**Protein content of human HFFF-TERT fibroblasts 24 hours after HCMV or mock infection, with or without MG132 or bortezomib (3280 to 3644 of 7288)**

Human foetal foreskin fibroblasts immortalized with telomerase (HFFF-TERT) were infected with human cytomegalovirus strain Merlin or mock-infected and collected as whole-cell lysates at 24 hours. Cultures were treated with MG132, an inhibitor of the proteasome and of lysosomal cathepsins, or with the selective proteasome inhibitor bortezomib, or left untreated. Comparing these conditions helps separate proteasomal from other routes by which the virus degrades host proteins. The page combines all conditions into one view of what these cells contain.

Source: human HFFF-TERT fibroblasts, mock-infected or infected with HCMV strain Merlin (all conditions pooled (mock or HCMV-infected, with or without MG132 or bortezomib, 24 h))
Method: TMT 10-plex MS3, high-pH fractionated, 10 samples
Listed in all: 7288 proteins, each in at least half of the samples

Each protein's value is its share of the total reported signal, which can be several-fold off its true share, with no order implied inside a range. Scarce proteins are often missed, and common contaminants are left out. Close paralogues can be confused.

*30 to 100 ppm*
AARS2; AASDHPPT; AFTPH; AGO4; ALDH1B1; ALG5; ANKRD13A; ANKRD26; ANKZF1; ANTXR2; AP1S2; AP3B2; ARFIP2; ARHGAP23; ARHGEF11; ARMC10; ARMCX1; ASAP2; ATF2; ATG2B; ATG3; ATP6AP1; BACC1; BCL9L; BRD3; BRK1.
BST1; BTN2A1; C11orf54; C11orf68; C1GALT1; C2CD5; C3; CAMK2G; CAMKK2; CAMSAP1; CANT1; CAPN7; CASP3; CCDC186; CDK12; CDK13; CDK16; CDK2; CEP43; CEP55; CGGBP1; CHAF1B; CHD1L; CHMP6; CHUK; CLPX.
CNRIP1; COMMD10; COMMD7; COPZ2; COX6B1; COX6C; CPSF3; CROCC; CRYZL1; CTSC; CTSV; CWC15; CYB5B; DAAM1; DAPK3; DARS2; DBR1; DCAF7; DDA1; DECR2; DENND10; DFFA; DHX57; DNAAF10; DNAH17; DNPEP.
DOCK9; DOP1B; DPYD; DUS2; ECM1; EHMT2; EIF2B2; ELL2; ELP2; EMSY; EOGT; EPM2AIP1; EXD2; EXOSC1; FAM91A1; FER; FIBP; FKBP14; FOXK2; FSD1; FTL; FUT8; GABPA; GALNT5; GCC1; GGA3.
GGCT; GGH; GHITM; GMFB; GMPPB; GNAQ; GNE; GNPDA2; GRHPR; GRWD1; GSTM5; GTF2H3; GYS1; HCCS; HDAC5; HDAC7; HDHD2; HEATR5B; HEXIM1; HIF1AN; HLA-B; HPF1; HSBP1; HSPA14; HSPB8; IBTK.
IFRD1; IMPACT; INTS13; INTS14; INTS3; INTS9; IRF9; ITFG1; ITGA3; ITGA6; ITPRID2; KATNAL1; KCMF1; KDM5A; KDSR; KIF20A; KIFC1; KPNA2; KRAS; KRI1; LAMP2; LANCL2; LEMD2; LIMD1; LIPA; LOX.
LPGAT1; LRBA; LSM12; LSM14B; LTBR; MAIP1; MAPRE3; MARK2; MAVS; MB21D2; MBD1; MGA; MGMT; MICALL2; MINPP1; MMS19; MOB4; MPDZ; MRPL15; MRPL2; MRPL22; MRPL24; MRPL27; MRPL30; MRPL41; MRPL43.
MRPL45; MRPL9; MRPS15; MRPS17; MRPS18A; MRPS30; MRPS35; MTCL2; MTRR; NAB2; NAXE; NCKAP5L; NDUFB11; NDUFS2; NDUFS7; NDUFS8; NECAP2; NECTIN3; NEK1; NELFA; NFATC4; NFS1; NIF3L1; NIN; NKTR; NOP53.
NPHP3; NSD2; NSUN5; NT5DC1; NUBP2; NUF2; NUP35; NUP58; NUP85; OBI1; OGFOD1; PAFAH1B2; PAIP1; PARP9; PDCD4; PDP1; PDPK1; PI4KB; PIGK; PIKFYVE; PIP5K1C; PIR; PLEKHA2; PLIN2; PNPO; POLB.
POLR1G; POLR2E; POLR2L; POLR2M; POLR3D; PPM1F; PPP2CB; PRCP; PRKCE; PRPF38B; PSME4; PSMF1; PTAR1; PTGR2; PTPN14; PTPRM; RAB27B; RAB31; RAB3B; RAB9A; RALGPS2; RAP2B; RBBP4; RBL2; RBM15B; RBM7.
RBMXL2; RBSN; RCN3; RER1; RFC1; RFC2; RGPD5; RIMOC1; RIOK2; RLIG1; RMC1; RNF25; RNGTT; ROBO1; ROBO2; RPRD1A; RRP36; RSRC2; RTN3; SEC14L2; SESTD1; SF3B5; SFN; SGCB; SGSH; SGTB.
SLC25A22; SLC30A9; SLC33A1; SLC39A10; SLC9A1; SMARCA2; SMG7; SNRPB2; SNU13; SP1; SPAG7; SPATS2; SPCS3; SRP19; SRR; SRSF10; STMN2; STX18; SVEP1; TAF1; TAF7; TAOK2; TAP2; TASOR2; TBC1D10B; TBL1X.
TBRG4; TCAF1; THSD4; TIA1; TM9SF2; TMCO1; TMED5; TMEM165; TMEM209; TMSB10; TNPO2; TOMM6; TRA2A; TRA2B; TRAF6; TRAPPC12; TRMT13; TRMT1L; TRUB1; TTC4; TXLNG; TXNL4A; UBAP2; UBE2G1; UBE2J1; UBE2K.
UBE2S; UBR3; UL16 from Human cytomegalovirus; UL37 from Human cytomegalovirus; UNK; UPF3B; URGCP; USP13; UTP25; VASN; VIPAS39; VPS8; WDR12; WDR18; WDR47; WDR75; XPC; XPO4; YJU2; ZBTB11; ZC3H12C; ZMAT2; ZNF174; ZNF280D; ZNF830; ZNHIT6.
ZNRD2.